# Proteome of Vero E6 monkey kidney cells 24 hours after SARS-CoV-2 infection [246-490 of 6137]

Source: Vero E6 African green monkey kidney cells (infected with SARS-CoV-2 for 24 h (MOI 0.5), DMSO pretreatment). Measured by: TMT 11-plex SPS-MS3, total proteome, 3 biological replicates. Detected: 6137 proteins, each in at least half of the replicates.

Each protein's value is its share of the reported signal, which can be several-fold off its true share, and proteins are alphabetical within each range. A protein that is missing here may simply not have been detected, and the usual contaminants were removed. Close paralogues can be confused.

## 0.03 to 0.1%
Symbol	Accession	Description
A0A0D9R2G2	A0A0D9R2G2	Prefoldin subunit 3
A0A0D9R8S9	A0A0D9R8S9	Protein phosphatase 1 regulatory inhibitor subunit 2
A0A0D9RAA2	A0A0D9RAA2	Aldo_ket_red domain-containing protein
A0A0D9RBW5	A0A0D9RBW5	Ribosomal protein L36a
A0A0D9RG87	A0A0D9RG87	10 kDa heat shock protein, mitochondrial
A0A0D9RHG3	A0A0D9RHG3	Phosphoglycerate kinase
A0A0D9RKW2	A0A0D9RKW2	High mobility group protein B3
A0A0D9RS20	A0A0D9RS20	Peptidylprolyl isomerase
A0A0D9RVJ2	A0A0D9RVJ2	ACB domain-containing protein
A0A0D9S0B5	A0A0D9S0B5	Beta-glucuronidase
A0A0D9S2X7	A0A0D9S2X7	Acetyltransferase component of pyruvate dehydrogenase complex
A0A0D9S9C5	A0A0D9S9C5	Protein S100
A0A0D9S9P4	A0A0D9S9P4	Elongation factor 1-beta
A0A0D9SA58	A0A0D9SA58	Phosphoglycerate mutase
A0A0D9SAB7	A0A0D9SAB7	Ribosomal_L18_c domain-containing protein
A0A0D9SAE8	A0A0D9SAE8	SET nuclear proto-oncogene
A0A0D9SAF6	A0A0D9SAF6	ADF-H domain-containing protein
A0A0D9SBL1	A0A0D9SBL1	WD_REPEATS_REGION domain-containing protein
A0A0D9SBN8	A0A0D9SBN8	S4 RNA-binding domain-containing protein
A0A0D9SC51	A0A0D9SC51	Ribosomal protein L32
A0A0D9SCH7	A0A0D9SCH7	Large ribosomal subunit protein uL13
A0A0D9SCZ5	A0A0D9SCZ5	Ubiquitin-like domain-containing protein
A0A0D9SD81	A0A0D9SD81	Heat shock protein family A (Hsp70) member 1B
A0A0D9SE02	A0A0D9SE02	Thymosin beta
ACIN1	A0A0D9RU84	Apoptotic chromatin condensation inducer 1
ACO2	A0A0D9R0H6	Aconitate hydratase, mitochondrial
ACSL3	A0A0D9R608	Acyl-CoA synthetase long chain family member 3
ACTR1B	A0A0D9RXH9	Actin related protein 1B
ACTR3	A0A0D9RV86	Actin related protein 3
ADAR	A0A0D9S5D2	Adenosine deaminase RNA specific
AK2	A0A0D9S7V6	Adenylate kinase 2, mitochondrial
AK3	A0A0D9R8W5	GTP:AMP phosphotransferase AK3, mitochondrial
AKR1C3	A0A0D9RN32	Aldo-keto reductase family 1 member C3
ANP32A	A0A0D9RM50	Acidic nuclear phosphoprotein 32 family member A
API5	A0A0D9QZL8	Apoptosis inhibitor 5
ARF6	A0A0D9SDH7	ADP ribosylation factor 6
ARHGDIA	A0A0D9S4M8	Rho GDP dissociation inhibitor alpha
ARPC1B	A0A0D9RYW9	Actin-related protein 2/3 complex subunit
ARPC2	A0A0D9R9A4	Arp2/3 complex 34 kDa subunit
ATP2B1	A0A0D9QUU6	Calcium-transporting ATPase
BRIX1	A0A0D9RX15	Biogenesis of ribosomes BRX1
CAB39	A0A0D9R3D3	Calcium binding protein 39
CAD	A0A0D9RBE4	Carbamoyl-phosphate synthetase 2, aspartate transcarbamylase, and dihydroorotase
CAPZB	A0A0D9S8D8	F-actin-capping protein subunit beta
CAST	A0A0D9RPB8	Calpastatin
CAVIN1	A0A0D9S1T8	Caveolae associated protein 1
CBR1	A0A0D9R8K5	Carbonyl reductase 1
CCT4	A0A0D9RQ73	T-complex protein 1 subunit delta
CD2AP	A0A0D9RJN2	CD2 associated protein
CHD4	A0A0D9RDH2	Chromodomain-helicase-DNA-binding protein 4
CKAP4	A0A0D9S2I7	Cytoskeleton associated protein 4
CLIC4	A0A0D9S873	Chloride intracellular channel protein
CLINT1	A0A0D9RDS8	Clathrin interactor 1
CLIP1	A0A0D9S4W6	CAP-Gly domain containing linker protein 1
CLTCL1	A0A0D9RGI6	Clathrin heavy chain
COPB1	A0A0D9QXF2	Coatomer subunit beta
COPG1	A0A0D9R8Z8	Coatomer subunit gamma
CRKL	A0A0D9RL79	CRK like proto-oncogene, adaptor protein
CS	A0A0D9QYR5	Citrate synthase
CSDE1	A0A0D9S679	Cold shock domain containing E1
CTNNA1	A0A0D9RKY1	Catenin alpha 1
CTSL	A0A0D9R4W3	Cathepsin L
CUL4A	A0A0D9RXY2	Cullin 4A
CWF19L1	A0A0D9R012	CWF19 like cell cycle control factor 1
CYP3A5	A0A0D9RYZ3	Cytochrome P450 family 3 subfamily A member 5
DBN1	A0A0D9R8U2	Drebrin 1
DCTN3	A0A0D9RCN6	Dynactin subunit 3
DECR1	A0A0D9RKC1	2,4-dienoyl-CoA reductase 1
DENR	A0A0D9S500	Density-regulated protein
DNAJC9	A0A0D9R8J7	DnaJ heat shock protein family (Hsp40) member C9
DOCK10	A0A0D9R5R6	Dedicator of cytokinesis 10
DPYSL3	A0A0D9RIB0	Dihydropyrimidinase like 3
DYNC1LI1	A0A0D9RB03	Dynein light intermediate chain
DYNLL1	A0A0D9SC74	Dynein light chain
EBNA1BP2	A0A0D9S7J8	EBNA1 binding protein 2
EEA1	A0A0D9QUQ1	Early endosome antigen 1
EEF1D	A0A0D9R9G1	Elongation factor 1-delta
EIF2B1	A0A0D9S538	Eukaryotic translation initiation factor 2B subunit alpha
EIF3A	A0A0D9QXL4	Eukaryotic translation initiation factor 3 subunit A
EIF3C	A0A0D9R1V0	Eukaryotic translation initiation factor 3 subunit C
EIF3I	A0A0D9S7X4	Eukaryotic translation initiation factor 3 subunit I
EIF4G2	A0A0D9QX32	Eukaryotic translation initiation factor 4 gamma 2
EIF5B	A0A0D9RXA4	Eukaryotic translation initiation factor 5B
ENSA	A0A0D9RZN6	Endosulfine alpha
ERP44	A0A0D9RFC8	Endoplasmic reticulum protein 44
ESD	A0A0D9RYT5	S-formylglutathione hydrolase
EZR	A0A0D9RJV9	Ezrin
FAM50A	A0A0D9RYQ4	Family with sequence similarity 50 member A
FARSB	A0A0D9R626	Phenylalanyl-tRNA synthetase subunit beta
FN1	A0A0D9R9X4	Fibronectin 1
GDI1	A0A0D9RYQ9	Rab GDP dissociation inhibitor
GFM1	A0A0D9RIA7	Elongation factor G, mitochondrial
GLRX3	A0A0D9QWM0	Glutaredoxin 3
GLUD1	A0A0D9RBJ0	ELFV_dehydrog domain-containing protein
GOLGB1	A0A0D9R4M0	Golgin B1
GOT1	A0A0D9R091	Aspartate aminotransferase
GSS	A0A0D9RHH0	Glutathione synthetase
GTF2I	A0A0D9S030	General transcription factor IIi
GTPBP4	A0A0D9RNP3	Nucleolar GTP-binding protein 1
H2AC4	A0A0D9SCL9	Histone H2A
HADHA	A0A0D9R8Q2	Hydroxyacyl-CoA dehydrogenase trifunctional multienzyme complex subunit alpha
HARS	A0A0D9RJQ8	Histidyl-tRNA synthetase
HECTD1	A0A0D9RT68	HECT domain E3 ubiquitin protein ligase 1
HIST1H1B	A0A0D9SCJ9	Histone cluster 1 H1 family member b
HIST1H1E	A0A0D9SCL3	Histone cluster 1 H1 family member e
HK2	A0A0D9RTE8	Hexokinase 2
HKDC1	A0A0D9R642	Hexokinase domain containing 1
HNRNPA2B1	A0A0D9RNX3	Heterogeneous nuclear ribonucleoprotein A2/B1
HNRNPA3	A0A0D9RPE9	Heterogeneous nuclear ribonucleoprotein A3
HNRNPDL	A0A0D9QWR3	Heterogeneous nuclear ribonucleoprotein D like
HNRNPUL2	A0A0D9R300	Heterogeneous nuclear ribonucleoprotein U-like protein 2
HP1BP3	A0A0D9S8B8	Heterochromatin protein 1 binding protein 3
HSPB1	A0A0D9RZW6	Heat shock protein family B (small) member 1
IGF2BP3	A0A0D9RNC9	Insulin like growth factor 2 mRNA binding protein 3
IGF2R	A0A0D9RIZ6	Insulin like growth factor 2 receptor
IMMT	A0A0D9RUQ5	MICOS complex subunit MIC60
IPO7	A0A0D9QWT3	Importin 7
ITGA3	A0A0D9QYT4	Integrin subunit alpha 3
ITGB1	A0A0D9RG78	Integrin beta
KHSRP	A0A0D9RB84	KH-type splicing regulatory protein
LARS	A0A0D9RIN4	Leucyl-tRNA synthetase
LIMS1	A0A0D9RWT0	LIM and senescent cell antigen-like-containing domain protein
LPP	A0A0D9R9R4	LIM domain containing preferred translocation partner in lipoma
LUC7L2	A0A0D9R7S5	LUC7 like 2, pre-mRNA splicing factor
LYPLA2	A0A0D9S887	Lysophospholipase 2
MAPRE2	A0A0D9RZ80	Microtubule associated protein RP/EB family member 2
MAPRE3	A0A0D9RAN0	Microtubule associated protein RP/EB family member 3
MARCKS	A0A0D9RT26	Myristoylated alanine rich protein kinase C substrate
MAT2A	A0A0D9RUF1	S-adenosylmethionine synthase
MATR3	A0A0D9RKW3	Matrin-3
MCM4	A0A0D9RQN8	DNA helicase
MCMBP	A0A0D9QXF4	Minichromosome maintenance complex binding protein
MTHFD1	A0A0D9RMX2	Methylenetetrahydrofolate dehydrogenase, cyclohydrolase and formyltetrahydrofolate synthetase 1
MVP	A0A0D9R1C9	Major vault protein
MYH14	A0A0D9S4P1	Myosin heavy chain 14
MYL12B	A0A0D9RYD7	Myosin light chain 12B
MYL6B	A0A0D9QYU5	Myosin light chain 6B
NAA15	A0A0D9S0X6	N(alpha)-acetyltransferase 15, NatA auxiliary subunit
NANS	A0A0D9RF13	N-acetylneuraminate synthase
NARS	A0A0D9RZX9	Asparaginyl-tRNA synthetase
NCKAP1	A0A0D9RJN5	NCK associated protein 1
NDUFA4	A0A0D9RLE7	NDUFA4 mitochondrial complex associated
NEFH	A0A0D9RBE3	Neurofilament heavy
NOP56	A0A0D9REU0	NOP56 ribonucleoprotein
NSF	A0A0D9QUU5	N-ethylmaleimide sensitive factor, vesicle fusing ATPase
NSUN2	A0A0D9RXN5	NOP2/Sun RNA methyltransferase 2
NT5DC1	A0A0D9RT59	5'-nucleotidase domain containing 1
NUCB2	A0A0D9QXP0	Nucleobindin 2
NUDT9	A0A0D9QWC8	Nudix hydrolase 9
NUP153	A0A0D9R5K0	Nucleoporin 153
NUP155	A0A0D9RWQ4	Nucleoporin 155
NUP93	A0A0D9QY69	Nuclear pore complex protein Nup93
PACSIN2	A0A0D9QZZ5	Protein kinase C and casein kinase substrate in neurons 2
PAK2	A0A0D9R8H5	Non-specific serine/threonine protein kinase
PARP1	A0A0D9RUY0	Poly(ADP-ribose) polymerase 1
PCCB	A0A0D9REQ7	Propionyl-CoA carboxylase subunit beta
PDCD11	A0A0D9QZ69	Programmed cell death 11
PEA15	A0A0D9S3Q3	Proliferation and apoptosis adaptor protein 15
PFAS	A0A0D9RDP7	Phosphoribosylformylglycinamidine synthase
PFKM	A0A0D9R1W6	ATP-dependent 6-phosphofructokinase
PFN1	A0A0D9RKH2	Profilin
PGM2	A0A0D9RWA7	Phosphoglucomutase 2
PHF6	A0A0D9R5Y5	PHD finger protein 6
PITRM1	A0A0D9RNC6	Pitrilysin metallopeptidase 1
PLS1	A0A0D9RFW0	Plastin 1
PNPT1	A0A0D9RP20	Polyribonucleotide nucleotidyltransferase 1
PPIE	A0A0D9S7P4	Peptidyl-prolyl cis-trans isomerase E
PPM1G	A0A0D9RBX0	Protein phosphatase, Mg2+/Mn2+ dependent 1G
PPME1	A0A0D9QVJ3	Protein phosphatase methylesterase 1
PPP2CA	A0A0D9RMF0	Serine/threonine-protein phosphatase
PPP2R5D	A0A0D9RGJ8	Serine/threonine-protein phosphatase 2A 56 kDa regulatory subunit
PRDX3	A0A0D9QXJ1	Thioredoxin domain-containing protein
PREB	A0A0D9RB47	Prolactin regulatory element binding
PSAP	A0A0D9R7Z3	Prosaposin
PSMA5	A0A0D9S6J3	Proteasome subunit alpha type
PSMD2	A0A0D9RML4	26S proteasome non-ATPase regulatory subunit 2
PSME1	A0A0D9RUF7	Proteasome activator subunit 1
PTPN11	A0A0D9S3Y2	Tyrosine-protein phosphatase non-receptor type
PTRH2	A0A0D9S9B4	Peptidyl-tRNA hydrolase 2
PYGL	A0A0D9RRG2	Alpha-1,4 glucan phosphorylase
QDPR	A0A0D9RVB0	Quinoid dihydropteridine reductase
RAB3GAP2	A0A0D9RTI8	RAB3 GTPase activating non-catalytic protein subunit 2
RAD23B	A0A0D9RG80	RAD23 homolog B, nucleotide excision repair protein
RALY	A0A0D9RI90	RALY heterogeneous nuclear ribonucleoprotein
RANBP3	A0A0D9RBQ2	RAN binding protein 3
RARS	A0A0D9RCR5	Arginyl-tRNA synthetase
RIF1	A0A0D9RU72	Replication timing regulatory factor 1
RNPEP	A0A0D9RNL2	Arginyl aminopeptidase
RPL26	A0A0D9RDI7	Ribosomal protein L26
RPL8	A0A0D9R787	Ribosomal protein L8
RPLP2	A0A0D9RDT9	Ribosomal protein lateral stalk subunit P2
RPS11	A0A0D9S3T6	Ribosomal protein S11
RPS5	A0A0D9S6D9	Ribosomal protein S5
RPS8	A0A0D9S7H2	40S ribosomal protein S8
S100A6	A0A0D9S5P1	Protein S100
SCIN	A0A0D9RLN0	Scinderin
SEC31A	A0A0D9QWQ0	SEC31 homolog A, COPII coat complex component
SF3A1	A0A0D9RAT5	Splicing factor 3a subunit 1
SF3B1	A0A0D9RGG4	Splicing factor 3b subunit 1
SF3B2	A0A0D9R6Z5	Splicing factor 3b subunit 2
SF3B6	A0A0D9R7Q9	Splicing factor 3b subunit 6
SGTA	A0A0D9RGF4	Small glutamine rich tetratricopeptide repeat containing alpha
SLK	A0A0D9QZ33	STE20 like kinase
SMC3	A0A0D9QYP0	Structural maintenance of chromosomes protein
SNAP29	A0A0D9RLD0	Synaptosome associated protein 29
SND1	A0A0D9RCS8	Staphylococcal nuclease domain-containing protein
SNRPC	A0A0D9RBS8	U1 small nuclear ribonucleoprotein C
SNX5	A0A0D9RGL8	Sorting nexin
SOD2	A0A0D9RJI9	Superoxide dismutase
SORBS3	A0A0D9RV27	Sorbin and SH3 domain containing 3
SPAG9	A0A0D9QZM9	Sperm associated antigen 9
SQOR	A0A0D9RD74	Pyr_redox_2 domain-containing protein
SRRT	A0A0D9RZH5	Serrate, RNA effector molecule
SSBP1	A0A0D9R6X7	Single stranded DNA binding protein 1
ST13	A0A0D9R0N8	ST13 Hsp70 interacting protein
STAT1	A0A0D9RIE1	Signal transducer and activator of transcription
TAF15	A0A0D9R1Q0	TATA-box binding protein associated factor 15
TAGLN2	A0A0D9S3W2	Transgelin
TBC1D8B	A0A0D9RA76	TBC1 domain family member 8B
TBC1D9B	A0A0D9R7H3	TBC1 domain family member 9B
TES	A0A0D9REW2	Testin LIM domain protein
TFAM	A0A0D9R4L8	Transcription factor A, mitochondrial
THOC1	A0A0D9RYG7	THO complex 1
THYN1	A0A0D9S4X8	Thymocyte nuclear protein 1
TNPO3	A0A0D9RC70	Transportin 3
TOMM70	A0A0D9R171	Translocase of outer mitochondrial membrane 70
TOP1	A0A0D9RN94	DNA topoisomerase I
TPI1	A0A0D9RCV3	Triosephosphate isomerase
TPM1	A0A0D9RIN2	Tropomyosin 1
TUBB2A	A0A0D9R4H6	Tubulin beta chain
TUBG1	A0A0D9S1P2	Tubulin gamma chain
UAP1	A0A0D9S363	UDP-N-acetylglucosamine pyrophosphorylase 1
UBA1	A0A0D9RMJ4	Ubiquitin like modifier activating enzyme 1
UBA6	A0A0D9QYU0	Ubiquitin like modifier activating enzyme 6
UBFD1	A0A0D9R3C6	Ubiquitin family domain containing 1
UGGT1	A0A0D9RWE1	UDP-glucose glycoprotein glucosyltransferase 1
UPF1	A0A0D9QZ01	UPF1 RNA helicase and ATPase
UTRN	A0A0D9RX05	Utrophin
VARS	A0A0D9R8U1	Valyl-tRNA synthetase
VCP	A0A0D9RD03	Valosin containing protein
WDR5	A0A0D9RSS9	WD repeat domain 5
XPO1	A0A0D9RQ38	Exportin 1
YWHAG	A0A0D9RZW1	Tyrosine 3-monooxygenase/tryptophan 5-monooxygenase activation protein gamma
ZC3H15	A0A0D9RJE9	Zinc finger CCCH-type containing 15
ZC3HAV1	A0A0D9R833	Poly [ADP-ribose] polymerase